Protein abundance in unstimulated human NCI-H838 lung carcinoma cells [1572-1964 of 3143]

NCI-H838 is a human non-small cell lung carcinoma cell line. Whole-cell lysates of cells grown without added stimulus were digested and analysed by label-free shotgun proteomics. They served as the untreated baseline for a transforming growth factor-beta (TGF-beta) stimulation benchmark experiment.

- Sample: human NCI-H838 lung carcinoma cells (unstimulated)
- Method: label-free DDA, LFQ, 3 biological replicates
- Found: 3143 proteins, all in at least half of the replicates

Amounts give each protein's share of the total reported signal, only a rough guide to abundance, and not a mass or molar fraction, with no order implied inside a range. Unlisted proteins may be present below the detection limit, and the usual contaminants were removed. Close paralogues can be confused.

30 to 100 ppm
gene_name	protein_name
AACS	Acetoacetyl-CoA synthetase
AASDHPPT	L-aminoadipate-semialdehyde dehydrogenase-phosphopantetheinyl transferase
ABCB6	ATP-binding cassette sub-family B member 6
ABCC1	Multidrug resistance-associated protein 1
ABHD10	Palmitoyl-protein thioesterase ABHD10, mitochondrial
ACAA1	3-ketoacyl-CoA thiolase, peroxisomal
ACAD10	Acyl-CoA dehydrogenase family member 10
ACAP2	Arf-GAP with coiled-coil, ANK repeat and PH domain-containing protein 2
ACOT1	Acyl-coenzyme A thioesterase 1
ACOT8	Acyl-coenzyme A thioesterase 8
ACOX1	Peroxisomal acyl-coenzyme A oxidase 1
ACOX3	Peroxisomal acyl-coenzyme A oxidase 3
ACTR1B	Beta-centractin
ADD3	Gamma-adducin
ADGRE5	Adhesion G protein-coupled receptor E5
AGTRAP	Type-1 angiotensin II receptor-associated protein
AKAP8	A-kinase anchor protein 8
AKAP8L	A-kinase anchor protein 8-like
AKT1S1	Proline-rich AKT1 substrate 1
ALCAM	CD166 antigen
ANKFY1	Rabankyrin-5
AP1G1	AP-1 complex subunit gamma-1
AP2S1	AP-2 complex subunit sigma
ARF5	ADP-ribosylation factor 5
ARF6	ADP-ribosylation factor 6
ARFGAP3	ADP-ribosylation factor GTPase-activating protein 3
ARL3	ADP-ribosylation factor-like protein 3
ARPC1A	Actin-related protein 2/3 complex subunit 1A
ASAH1	Acid ceramidase
ASL	Argininosuccinate lyase
ATP13A1	Endoplasmic reticulum transmembrane helix translocase
ATP6V1H	V-type proton ATPase subunit H
ATXN2	Ataxin-2
BANF1	Barrier-to-autointegration factor
BAX	Apoptosis regulator BAX
BCAR1	Breast cancer anti-estrogen resistance protein 1
BCAT2	Branched-chain-amino-acid aminotransferase, mitochondrial
BIRC6	Dual E2 ubiquitin-conjugating enzyme/E3 ubiquitin-protein ligase BIRC6
BLVRA	Biliverdin reductase A
BMS1	Ribosome biogenesis protein BMS1 homolog
BOP1	Ribosome biogenesis protein BOP1
BPNT2	Golgi-resident adenosine 3',5'-bisphosphate 3'-phosphatase
BROX	BRO1 domain-containing protein BROX
BTF3L4	Transcription factor BTF3 homolog 4
CAPZA2	F-actin-capping protein subunit alpha-2
CARMIL1	F-actin-uncapping protein LRRC16A
CCN1	CCN family member 1
CCS	Copper chaperone for superoxide dismutase
CDK5	Cyclin-dependent kinase 5
CELF1	CUGBP Elav-like family member 1
CEP170	Centrosomal protein of 170 kDa
CERS2	Ceramide synthase 2
CIAPIN1	Anamorsin
CIRBP	Cold-inducible RNA-binding protein
CISD1	CDGSH iron-sulfur domain-containing protein 1
CLNS1A	Methylosome subunit pICln
CLPP	ATP-dependent Clp protease proteolytic subunit, mitochondrial
CLPTM1	Putative lipid scramblase CLPTM1
CLPX	ATP-dependent clpX-like chaperone, mitochondrial
CPSF3	Cleavage and polyadenylation specificity factor subunit 3
CPSF7	Cleavage and polyadenylation specificity factor subunit 7
CPT2	Carnitine O-palmitoyltransferase 2, mitochondrial
CRK	Adapter molecule crk
CRKL	Crk-like protein
CSNK1A1/CSNK1A1L	Casein kinase I isoform alpha
CSTF3	Cleavage stimulation factor subunit 3
CTBP2	C-terminal-binding protein 2
CTNNBL1	Beta-catenin-like protein 1
CUL2	Cullin-2
CUL7	Cullin-7
CUTA	Protein CutA
CYCS	Cytochrome c
DAD1	Dolichyl-diphosphooligosaccharide--protein glycosyltransferase subunit DAD1
DAP3	Small ribosomal subunit protein mS29
DAZAP1	DAZ-associated protein 1
DCPS	m7GpppX diphosphatase
DCUN1D1	DCN1-like protein 1
DDI2	Protein DDI1 homolog 2
DDRGK1	DDRGK domain-containing protein 1
DDX20	Probable ATP-dependent RNA helicase DDX20
DNAJB4	DnaJ homolog subfamily B member 4
DNAJC10	DnaJ homolog subfamily C member 10
DNAJC11	DnaJ homolog subfamily C member 11
DNMT1	DNA (cytosine-5)-methyltransferase 1
DOCK7	Dedicator of cytokinesis protein 7
DPH5	Diphthine methyl ester synthase
DRAP1	Dr1-associated corepressor
DST	Dystonin
DUSP12	Dual specificity protein phosphatase 12
DYNLL1	Dynein light chain 1, cytoplasmic
ECI1	Enoyl-CoA delta isomerase 1, mitochondrial
ECI2	Enoyl-CoA delta isomerase 2
EFHD2	EF-hand domain-containing protein D2
EMG1	Ribosomal RNA small subunit methyltransferase NEP1
EML2	Echinoderm microtubule-associated protein-like 2
ENOPH1	Enolase-phosphatase E1
EPB41L1	Band 4.1-like protein 1
ERGIC1	Endoplasmic reticulum-Golgi intermediate compartment protein 1
EXOC1	Exocyst complex component 1
EXOSC4	Exosome complex component RRP41
EXOSC7	Exosome complex component RRP42
FAHD1	Oxaloacetate tautomerase FAHD1, mitochondrial
FAM98B	Protein FAM98B
FHL1	Four and a half LIM domains protein 1
FHL2	Four and a half LIM domains protein 2
FIP1L1	Pre-mRNA 3'-end-processing factor FIP1
FTH1	Ferritin heavy chain
FTO	Alpha-ketoglutarate-dependent dioxygenase FTO
GAA	Lysosomal alpha-glucosidase
GCDH	Glutaryl-CoA dehydrogenase, mitochondrial
GCLC	Glutamate--cysteine ligase catalytic subunit
GEMIN5	Gem-associated protein 5
GGCT	Gamma-glutamylcyclotransferase
GIGYF2	GRB10-interacting GYF protein 2
GIPC1	PDZ domain-containing protein GIPC1
GMPPA	Mannose-1-phosphate guanylyltransferase regulatory subunit alpha
GMPPB	Mannose-1-phosphate guanylyltransferase catalytic subunit beta
GNE	Bifunctional UDP-N-acetylglucosamine 2-epimerase/N-acetylmannosamine kinase
GNL3	Guanine nucleotide-binding protein-like 3
GNS	N-acetylglucosamine-6-sulfatase
GOLGA2	Golgin subfamily A member 2
GOLIM4	Golgi integral membrane protein 4
GOPC	Golgi-associated PDZ and coiled-coil motif-containing protein
GORASP2	Golgi reassembly-stacking protein 2
GRB2	Growth factor receptor-bound protein 2
GSDME	Gasdermin-E
GTF2F1	General transcription factor IIF subunit 1
GYG1	Glycogenin-1
H2AC1/H2AX	Histone H2A type 1-A
HDGFL2	Hepatoma-derived growth factor-related protein 2
HEBP2	Heme-binding protein 2
HERC4	Probable E3 ubiquitin-protein ligase HERC4
HGS	Hepatocyte growth factor-regulated tyrosine kinase substrate
HINT2	Adenosine 5'-monophosphoramidase HINT2
HMGA1	High mobility group protein HMG-I/HMG-Y
HMGN1	Non-histone chromosomal protein HMG-14
HPDL	4-hydroxyphenylpyruvate dioxygenase-like protein
HS2ST1	Heparan sulfate 2-O-sulfotransferase 1
HSPA14	Heat shock 70 kDa protein 14
IDH3G	Isocitrate dehydrogenase [NAD] subunit gamma, mitochondrial
IDI1	Isopentenyl-diphosphate Delta-isomerase 1
IFI35	Interferon-induced 35 kDa protein
IGF1R	Insulin-like growth factor 1 receptor
IL18	Interleukin-18
ILKAP	Integrin-linked kinase-associated serine/threonine phosphatase 2C
IMPA1	Inositol monophosphatase 1
INF2	Inverted formin-2
ITGA2	Integrin alpha-2
ITGA5	Integrin alpha-5
ITGA6	Integrin alpha-6
IWS1	Protein IWS1 homolog
KANK2	KN motif and ankyrin repeat domain-containing protein 2
KDM1A	Lysine-specific histone demethylase 1A
KIF23	Kinesin-like protein KIF23
KPNA1	Importin subunit alpha-5
KPNA4	Importin subunit alpha-3
LACTB	Serine beta-lactamase-like protein LACTB, mitochondrial
LAMTOR1	Ragulator complex protein LAMTOR1
LAMTOR3	Ragulator complex protein LAMTOR3
LAMTOR5	Ragulator complex protein LAMTOR5
LARP4B	La-related protein 4B
LAS1L	Ribosomal biogenesis protein LAS1L
LBR	Delta(14)-sterol reductase LBR
LDLR	Low-density lipoprotein receptor
LIG3	DNA ligase 3
LIMS1	LIM and senescent cell antigen-like-containing domain protein 1
LRBA	Lipopolysaccharide-responsive and beige-like anchor protein
LRSAM1	E3 ubiquitin-protein ligase LRSAM1
LSM2	U6 snRNA-associated Sm-like protein LSm2
LSM4	U6 snRNA-associated Sm-like protein LSm4
LSS	Lanosterol synthase
LTN1	E3 ubiquitin-protein ligase listerin
LUC7L3	Luc7-like protein 3
LYPLA1	Acyl-protein thioesterase 1
MAN1A2	Mannosyl-oligosaccharide 1,2-alpha-mannosidase IB
MAN2B1	Lysosomal alpha-mannosidase
MAP2	Microtubule-associated protein 2
MAP2K4	Dual specificity mitogen-activated protein kinase kinase 4
MAP4K4	Mitogen-activated protein kinase kinase kinase kinase 4
MAVS	Mitochondrial antiviral-signaling protein
MBOAT7	Membrane-bound acylglycerophosphatidylinositol O-acyltransferase MBOAT7
MESD	LRP chaperone MESD
METAP1	Methionine aminopeptidase 1
MLF2	Myeloid leukemia factor 2
MMP14	Matrix metalloproteinase-14
MMS19	MMS19 nucleotide excision repair protein homolog
MOCS3	Adenylyltransferase and sulfurtransferase MOCS3
MPDU1	Mannose-P-dolichol utilization defect 1 protein
MRPL15	Large ribosomal subunit protein uL15m
MRPL3	Large ribosomal subunit protein uL3m
MRPL37	Large ribosomal subunit protein mL37
MRPL39	Large ribosomal subunit protein mL39
MRPL4	Large ribosomal subunit protein uL4m
MRPS22	Small ribosomal subunit protein mS22
MRPS27	Small ribosomal subunit protein mS27
MRPS35	Small ribosomal subunit protein mS35
MTA1	Metastasis-associated protein MTA1
MTCH1	Mitochondrial carrier homolog 1
MTOR	Serine/threonine-protein kinase mTOR
MTX1	Metaxin-1
MYO18A	Unconventional myosin-XVIIIa
NAA25	N-alpha-acetyltransferase 25, NatB auxiliary subunit
NAA50	N-alpha-acetyltransferase 50
NAPA	Alpha-soluble NSF attachment protein
NCAPH	Condensin complex subunit 2
NCBP1	Nuclear cap-binding protein subunit 1
NDUFA10	NADH dehydrogenase [ubiquinone] 1 alpha subcomplex subunit 10, mitochondrial
NDUFV1	NADH dehydrogenase [ubiquinone] flavoprotein 1, mitochondrial
NEDD4	E3 ubiquitin-protein ligase NEDD4
NEK9	Serine/threonine-protein kinase Nek9
NFS1	Cysteine desulfurase
NHLRC2	NHL repeat-containing protein 2
NIPSNAP3A	Protein NipSnap homolog 3A
NMD3	60S ribosomal export protein NMD3
NOC2L	Nucleolar complex protein 2 homolog
NOL6	Nucleolar protein 6
NOSIP	Nitric oxide synthase-interacting protein
NPM3	Nucleoplasmin-3
NPTN	Neuroplastin
NQO2	Ribosyldihydronicotinamide dehydrogenase [quinone]
NUFIP2	FMR1-interacting protein NUFIP2
NUP107	Nuclear pore complex protein Nup107
NUP160	Nuclear pore complex protein Nup160
NUP54	Nucleoporin p54
NUP88	Nuclear pore complex protein Nup88
NUP98	Nuclear pore complex protein Nup98-Nup96
NXF1	Nuclear RNA export factor 1
NXN	Nucleoredoxin
OSBP	Oxysterol-binding protein 1
OXA1L	Mitochondrial inner membrane protein OXA1L
P4HA1	Prolyl 4-hydroxylase subunit alpha-1
PACS1	Phosphofurin acidic cluster sorting protein 1
PAF1	RNA polymerase II-associated factor 1 homolog
PAFAH1B3	Platelet-activating factor acetylhydrolase IB subunit alpha1
PAPOLA	Poly(A) polymerase alpha
PARP4	Protein mono-ADP-ribosyltransferase PARP4
PCK2	Phosphoenolpyruvate carboxykinase [GTP], mitochondrial
PCNP	PEST proteolytic signal-containing nuclear protein
PCYT1A	Choline-phosphate cytidylyltransferase A
PDCD5	Programmed cell death protein 5
PDE12	2',5'-phosphodiesterase 12
PDHX	Pyruvate dehydrogenase protein X component, mitochondrial
PDS5A	Sister chromatid cohesion protein PDS5 homolog A
PDXDC1	Pyridoxal-dependent decarboxylase domain-containing protein 1
PELO	Protein pelota homolog
PGAM5	Serine/threonine-protein phosphatase PGAM5, mitochondrial
PGRMC1	Membrane-associated progesterone receptor component 1
PHPT1	14 kDa phosphohistidine phosphatase
PIGK	GPI-anchor transamidase
PIN1	Peptidyl-prolyl cis-trans isomerase NIMA-interacting 1
PLAU	Urokinase-type plasminogen activator
PLCG1	1-phosphatidylinositol 4,5-bisphosphate phosphodiesterase gamma-1
PLRG1	Pleiotropic regulator 1
PML	Protein PML
PNPT1	Polyribonucleotide nucleotidyltransferase 1, mitochondrial
POLR2A	DNA-directed RNA polymerase II subunit RPB1
PPIF	Peptidyl-prolyl cis-trans isomerase F, mitochondrial
PPP4C	Serine/threonine-protein phosphatase 4 catalytic subunit
PPP4R3A	Serine/threonine-protein phosphatase 4 regulatory subunit 3A
PPP6R1	Serine/threonine-protein phosphatase 6 regulatory subunit 1
PQBP1	Polyglutamine-binding protein 1
PRCP	Lysosomal Pro-X carboxypeptidase
PRKAA1	5'-AMP-activated protein kinase catalytic subunit alpha-1
PRKCA	Protein kinase C alpha type
PRNP	Major prion protein
PRPF3	U4/U6 small nuclear ribonucleoprotein Prp3
PRPF38B	Pre-mRNA-splicing factor 38B
PRTFDC1	Phosphoribosyltransferase domain-containing protein 1
PSMD10	26S proteasome non-ATPase regulatory subunit 10
PSMG1	Proteasome assembly chaperone 1
PSPH	Phosphoserine phosphatase
PTBP3	Polypyrimidine tract-binding protein 3
PTK7	Inactive tyrosine-protein kinase 7
PURA	Transcriptional activator protein Pur-alpha
PWP2	Periodic tryptophan protein 2 homolog
PXN	Paxillin
RAB34	Ras-related protein Rab-34
RAB35	Ras-related protein Rab-35
RAB5B	Ras-related protein Rab-5B
RACGAP1	Rac GTPase-activating protein 1
RAI14	Ankycorbin
RALA	Ras-related protein Ral-A
RAP1GDS1	Rap1 GTPase-GDP dissociation stimulator 1
RAVER1	Ribonucleoprotein PTB-binding 1
RBM12B	RNA-binding protein 12B
RBM15	RNA-binding protein 15
RBM17	Splicing factor 45
RCN2	Reticulocalbin-2
REEP5	Receptor expression-enhancing protein 5
RHEB	GTP-binding protein Rheb
RHOT2	Mitochondrial Rho GTPase 2
RIN1	Ras and Rab interactor 1
RPF2	Ribosome production factor 2 homolog
RPP30	Ribonuclease P protein subunit p30
RRAS2	Ras-related protein R-Ras2
RRS1	Ribosome biogenesis regulatory protein homolog
S100A11	Protein S100-A11
SAP18	Histone deacetylase complex subunit SAP18
SART3	Spliceosome associated factor 3, U4/U6 recycling protein
SCCPDH	Saccharopine dehydrogenase-like oxidoreductase
SCD	Stearoyl-CoA desaturase
SDHB	Succinate dehydrogenase [ubiquinone] iron-sulfur subunit, mitochondrial
SEC24A	Protein transport protein Sec24A
SEH1L	Nucleoporin SEH1
SEL1L	Protein sel-1 homolog 1
SERPINE2	Glia-derived nexin
SGTA	Small glutamine-rich tetratricopeptide repeat-containing protein alpha
SHMT1	Serine hydroxymethyltransferase, cytosolic
SHTN1	Shootin-1
SLC39A7	Zinc transporter SLC39A7
SLTM	SAFB-like transcription modulator
SMARCC2	SWI/SNF complex subunit SMARCC2
SNAP23	Synaptosomal-associated protein 23
SNRPF	Small nuclear ribonucleoprotein F
SNX27	Sorting nexin-27
SNX5	Sorting nexin-5
SPART	Spartin
SPRYD4	SPRY domain-containing protein 4
SRSF10	Serine/arginine-rich splicing factor 10
SRSF9	Serine/arginine-rich splicing factor 9
STAM	Signal transducing adapter molecule 1
STIM1	Stromal interaction molecule 1
STK4	Serine/threonine-protein kinase 4
STRN	Striatin
STRN3	Striatin-3
STXBP1	Syntaxin-binding protein 1
STXBP2	Syntaxin-binding protein 2
SULT1A1/SULT1A2	Sulfotransferase 1A1
SUMF2	Inactive C-alpha-formylglycine-generating enzyme 2
SUSD5	Sushi domain-containing protein 5
SWAP70	Switch-associated protein 70
TBCA	Tubulin-specific chaperone A
TBCE	Tubulin-specific chaperone E
TBK1	Serine/threonine-protein kinase TBK1
TBL3	Transducin beta-like protein 3
TERF2IP	Telomeric repeat-binding factor 2-interacting protein 1
TEX10	Testis-expressed protein 10
TGFBR3	Transforming growth factor beta receptor type 3
THOP1	Thimet oligopeptidase
TIA1	Cytotoxic granule associated RNA binding protein TIA1
TIAL1	Nucleolysin TIAR
TIMM50	Mitochondrial import inner membrane translocase subunit TIM50
TM7SF2	Delta(14)-sterol reductase TM7SF2
TMED1	Transmembrane emp24 domain-containing protein 1
TMED4	Transmembrane emp24 domain-containing protein 4
TMED7	Transmembrane emp24 domain-containing protein 7
TMEM165	Putative divalent cation/proton antiporter TMEM165
TMEM33	Transmembrane protein 33
TMSB10	Thymosin beta-10
TMSB4X	Thymosin beta-4
TMTC3	Protein O-mannosyl-transferase TMTC3
TOR1AIP2	Torsin-1A-interacting protein 2
TPP2	Tripeptidyl-peptidase 2
TRAM1	Translocating chain-associated membrane protein 1
TRIP12	E3 ubiquitin-protein ligase TRIP12
TRIP13	Pachytene checkpoint protein 2 homolog
TRNT1	CCA tRNA nucleotidyltransferase 1, mitochondrial
TSR1	Pre-rRNA-processing protein TSR1 homolog
TUBA1C	Tubulin alpha-1C chain
TUBG1/TUBG2	Tubulin gamma-1 chain
TUT1	Speckle targeted PIP5K1A-regulated poly(A) polymerase
TXNDC12	Thioredoxin domain-containing protein 12
TXNDC9	Thioredoxin domain-containing protein 9
UBE2H	Ubiquitin-conjugating enzyme E2 H
UBE2I	SUMO-conjugating enzyme UBC9
UBLCP1	Ubiquitin-like domain-containing CTD phosphatase 1
UBTF	Nucleolar transcription factor 1
UBXN1	UBX domain-containing protein 1
UBXN7	UBX domain-containing protein 7
UCHL3	Ubiquitin carboxyl-terminal hydrolase isozyme L3
UCHL5	Ubiquitin carboxyl-terminal hydrolase isozyme L5
UROD	Uroporphyrinogen decarboxylase
USP19	Ubiquitin carboxyl-terminal hydrolase 19
UTP14A	U3 small nucleolar RNA-associated protein 14 homolog A
VPS4B	Vacuolar protein sorting-associated protein 4B
WASF2	Actin-binding protein WASF2
WASHC5	WASH complex subunit 5
WDR26	WD repeat-containing protein 26
WDR3	WD repeat-containing protein 3
WDR36	WD repeat-containing protein 36
WDR43	WD repeat-containing protein 43
WDR5	WD repeat-containing protein 5
WDR6	tRNA (34-2'-O)-methyltransferase regulator WDR6
WDR77	Methylosome protein WDR77
WDR82	WD repeat-containing protein 82
XPOT	Exportin-T
XRCC1	DNA repair protein XRCC1
YME1L1	ATP-dependent zinc metalloprotease YME1L1
YTHDF2	YTH domain-containing family protein 2
ZMPSTE24	CAAX prenyl protease 1 homolog
ZNF207	BUB3-interacting and GLEBS motif-containing protein ZNF207
ZNF638	Zinc finger protein 638

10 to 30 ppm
gene	protein
DR1	Protein Dr1